== Lipids in cecal contents of high-fat-fed male C57BL/6J mice ==

Cecal contents were collected from male C57BL/6J mice after 12 weeks on a lard-based diet providing 60% of calories from fat, and profiled for lipids by C8 reversed-phase LC-MS in positive mode. C57BL/6J mice readily become obese and insulin resistant on such a diet. The cecum is where much of the gut's bacterial fermentation takes place, so its contents mix dietary residue, host secretions and microbial material.

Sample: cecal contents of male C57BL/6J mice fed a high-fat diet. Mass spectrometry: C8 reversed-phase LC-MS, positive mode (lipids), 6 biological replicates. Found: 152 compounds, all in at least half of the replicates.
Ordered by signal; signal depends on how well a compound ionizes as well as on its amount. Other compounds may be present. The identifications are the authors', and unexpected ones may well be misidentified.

TG 52:0; TG 52:2; TG 52:3; TG 54:3; TG 54:4; TG 50:0; TG 50:1; DG 36:2; DG 36:3; TG 50:2; DG 34:1; PC 34:1; DG 34:2; TG 52:1; TG 54:2; TG 48:0; PC 34:2.
TG 52:4; PC 36:4; DG 34:0; TG 54:5; TG 50:3; PC 36:2; DG 36:4; CE 20:4; CE 18:2; TG 54:1; DG 36:1; PC 38:4; PC P-36:3 or PC O-36:4; PC 32:0; PC 36:3; PC 36:1; TG 54:6.
DG 32:0; Coenzyme Q9; TG 52:5; PC 40:6; TG 48:2; TG 48:1; DG 34:3; SM 18:1;O2/16:0; LPC 16:0; TG 56:4; LPE 20:0; LPC 18:0; DG 32:1; DG 38:5; TG 56:3; TG 51:0; TG 46:0.
TG 50:4; TG 56:7; TG 56:6; TG 53:3; PC 32:1; DG 38:4; TG 56:5; PC O-36:5 or PC P-36:4; TG 51:2; DG 36:0; PE P-36:4 or PE O-36:5; TG 51:1; TG 53:2; PC 34:0; PC 38:6; PC 38:3; PS 38:6.
CE 18:1; PE 36:1; TG 48:3; MG 18:0; TG 46:1; PE 36:2; TG 49:0; PE P-34:1 or PE O-34:2; PC 30:0; TG 56:2; TG 56:8; PC P-34:1 or PC O-34:2; Cer 18:1;O2/16:0; PE P-36:1 or PE O-36:2; PC 34:3; Cholesterol; PE 38:2.
CE 16:0; CE 18:0; LPE 18:0; PE P-36:2 or PE O-36:3; TG 49:2; SM 18:1;O2/24:1; PE P-40:6 or PE O-40:7; PE P-38:6 or PE O-38:7; TG 49:1; TG 46:2; PC 38:2; PE 36:4; PC P-36:2 or PC O-36:3; PC P-36:1 or PC O-36:2; TG 54:7; TG 44:0; LPC 18:1.
TG 55:3; PC 32:2; PC P-34:2 or PC O-34:3; TG 56:1; PE 34:0; SM 18:1;O2/22:0; CE 22:6; SM 18:1;O2/18:0; PE 36:3; PE 38:6; Cer 18:1;O2/24:0; PC P-38:5 or PC O-38:6; PC P-36:0 or PC O-36:1; PE 36:0; TG 52:6; PS 34:0; LPC O-16:1.
TG 44:1; PC 34:4; CE 16:1; TG 49:3; TG 48:4; PC P-40:6 or PC O-40:7; N-Palmitoyl ethanolamine; SM 18:1;O2/20:0; LPC 20:4; SM 18:1;O2/24:0; Cer 18:1;O2/22:0; PI 38:4; PC 36:0; CE 18:3; CE 20:3; LPE 16:0; PE 38:5.
LPC 20:1; TG 44:2; Cer 18:1;O2/24:1; LPC 20:0; TG 47:2; TG 46:3; TG 45:0; LPC O-18:1 or LPC P-18:0; LPE 18:1; TG 55:2; LPE 22:0; SM 18:1;O2/14:0; SM 18:1;O2/16:1; LPC 14:0; LPE 20:4; LPE 22:6.

Triacylglycerols and diacylglycerols dominate the top of the list, consistent with unabsorbed dietary fat and its partial digestion products reaching the cecum. Coenzyme Q9, the main ubiquinone of mice, is also among the stronger signals. Ranks reflect signal intensity, which varies with how well each lipid class ionizes.